TG 58:11

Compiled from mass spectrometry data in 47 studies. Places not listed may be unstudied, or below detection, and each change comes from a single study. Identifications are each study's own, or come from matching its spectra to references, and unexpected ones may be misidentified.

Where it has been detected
* blood plasma (Homo sapiens) [10 studies]
* liver (Mus musculus) [6 studies]
* blood serum (Homo sapiens) [4 studies]
* sciatic nerve (Mus musculus) [3 studies]
* blood plasma (Mus musculus) [3 studies]
* Huh-7 Lok cells (Homo sapiens) [2 studies]
* kidney (Mus musculus) [2 studies]
* retina (Mus musculus) [2 studies]
* skeletal muscle (Mus musculus) [2 studies]
* blood plasma (Rattus norvegicus) [2 studies]
* liver (Rattus norvegicus) [2 studies]
* eggs (Aedes albopictus) [1 study]
* Huh7 cells (Homo sapiens) [1 study]
* pancreatic cyst fluid (Homo sapiens) [1 study]
* skeletal muscle (Homo sapiens) [1 study]
* muscle (Homo sapiens) [1 study]
* BT-549 cells (Homo sapiens) [1 study]
* prostate (Homo sapiens) [1 study]
* hepatocytes (Homo sapiens) [1 study]
* thyroid (Homo sapiens) [1 study]
* Hep3B cells (Homo sapiens) [1 study]
* dorsal root ganglion (Mus musculus) [1 study]
* epididymal adipose tissue (Mus musculus) [1 study]
* cerebral cortex (Mus musculus) [1 study]
* lung airways (Mus musculus) [1 study]
* heart (Mus musculus) [1 study]
* blood serum (Mus musculus) [1 study]
* supraspinatus muscle (Rattus norvegicus) [1 study]
* distal colon (Rattus norvegicus) [1 study]
* blood serum (Rattus norvegicus) [1 study]
* heart (Rattus norvegicus) [1 study]
* kidney (Rattus norvegicus) [1 study]
* lung (Rattus norvegicus) [1 study]

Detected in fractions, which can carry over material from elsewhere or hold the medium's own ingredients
* blood plasma, lipoprotein fractions (Mus musculus) [1 study]

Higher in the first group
* high-fat diet vs control diet, at 16 weeks [blood plasma of male C57BL/6 mice]: 4.4x (n=10)
* high-fat diet vs control diet, at 24 weeks [blood plasma of male C57BL/6 mice]: 3x (n=8)
* repeated closed-head impacts vs sham, 4 h after [serum of adult male and female Sprague-Dawley rats]: 2.5x (n=11)
* PTEN and TP53 knockout vs wild type, both 4 months old [human iPSC-derived brain organoids]: 7.6x (n=5)
* PTEN, TP53, CDKN2A and CDKN2B knockout vs wild type, both 4 months old [human iPSC-derived brain organoids]: 9.5x (n=5)
* eleostearic acid (25 µM, 8 h) vs vehicle, both with non-targeting siRNA [human BT-549 breast cancer cells]: 31x (n=3)
* eleostearic acid (25 µM, 8 h) vs vehicle, both with ACSL1 siRNA [human BT-549 breast cancer cells]: 3.2x (n=3)
* fish oil vs control [colon of rats]: 75x (n=3)
* fish oil vs no fish oil, both with AOM [colon of rats]: 34x (n=3)
* fish oil vs no fish oil, without tumor [distal colon of rats]: 41x (n=3)
* fish oil vs no fish oil, with tumor [distal colon of rats]: 42x (n=3)
* high-fat diet vs control diet, at 24 weeks [dorsal root ganglia of male C57BL/6 mice]: 7.7x (n=10)
* oleic acid (24 h) vs basal medium, in PNPLA3(I148M) cells [human Hep3B cells expressing PNPLA3(I148M)]: 2.2x (n=12)
* maternal high-fat diet vs maternal control diet, offspring on control diet [liver of adult male C57BL/6 mice]: 7.8x (n=5)
* naphthalene (24 h) vs control [microdissected lung conducting airways of female mice]: 2.4x (n=6)
* db/db diabetic vs db/m control [sciatic nerve of mice]: 3.2x (n=10)
* 10 days after rotator cuff tear vs before tear [left supraspinatus muscle of rats]: 8x (n=5)
* 30 days after rotator cuff tear vs before tear [left supraspinatus muscle of rats]: 9.5x (n=5)
* 60 days after rotator cuff tear vs before tear [left supraspinatus muscle of rats]: 26x (n=5)

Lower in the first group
* diet reversal to 10% fat vs continued high-fat diet, at 24 weeks [blood plasma of male C57BL/6 mice]: 1.8x (n=8)
* high-fat diet with placebo vs chow diet [plasma of C57BL/6J mice from Jackson Laboratory]: 2.4x (n=3)
* high-fat diet with placebo vs chow diet [plasma of 129S1/SvImJ mice from Jackson Laboratory]: 4.4x (n=4)
* high-fat diet with placebo vs chow diet [plasma of 129S6/SvEvTac mice from Taconic Farms]: 9.4x (n=4)
* diet reversal to 10% fat vs continued high-fat diet, at 24 weeks [dorsal root ganglia of male C57BL/6 mice]: 4.6x (n=10)
* diet reversal to 10% fat vs continued high-fat diet, both with streptozotocin, at 24 weeks [dorsal root ganglia of male C57BL/6 mice]: 4.7x (n=10)
* aged (112 weeks) vs young (8 weeks) [liver of male C57BL/6J mice]: 1.7x (n=5)
* neonatal bisphenol A vs vehicle, measured at 70 days [liver of 70-day-old male Sprague Dawley rats]: 2.2x (n=5)
* macrophage Hif1a knockout vs wild type, maternal high-fat diet and control diet for offspring [liver of adult male C57BL/6 mice]: 20x (n=5)